## Cd55b Complement decay-accelerating factor transmembrane isoform in Mus musculus

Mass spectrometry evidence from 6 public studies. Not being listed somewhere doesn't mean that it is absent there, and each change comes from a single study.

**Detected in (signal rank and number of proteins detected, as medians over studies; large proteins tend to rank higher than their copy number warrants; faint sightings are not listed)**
  sperm | no. 2900 of 4200 (3 studies, 1600 to 3200)
  testis | no. 5700 of 8400 (1 study)

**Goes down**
  CD19+ B cells sorted from lymph nodes of adult C57BL/6 mice | LPS and IL-4 (24 h) vs naive | quantified only in naive (n=3)
  B cells purified from lymph nodes of adult C57BL/6 mice | anti-CD40 (40 h) vs naive | quantified only in naive (n=3)
  B cells purified from lymph nodes of adult C57BL/6 mice | anti-CD40 + IL-4 (40 h) vs naive | quantified only in naive (n=3)
  B cells purified from lymph nodes of adult C57BL/6 mice | anti-IgM (40 h) vs naive | quantified only in naive (n=3)
  B cells purified from lymph nodes of adult C57BL/6 mice | anti-IgM + anti-CD40 (40 h) vs naive | quantified only in naive (n=3); this study has 2 more such comparisons
  oocyte-like cells (mini-oocytes) induced in culture from mouse embryonic stem cells vs fully grown oocytes collected from ovaries of mice | 4F mini-oocytes (day 21) vs in vivo fully grown oocytes | 5.2-fold (n=3)